NCU05224 – Uridine kinase, Neurospora crassa

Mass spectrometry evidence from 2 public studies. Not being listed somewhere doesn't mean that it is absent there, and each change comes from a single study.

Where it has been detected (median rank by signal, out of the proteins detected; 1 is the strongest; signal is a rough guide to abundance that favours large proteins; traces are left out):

* mycelium — #1300 of 3600 (1 study)
* conidia — #1700 of 3600 (1 study)
* cultured cells — #1700 of 3600 (1 study)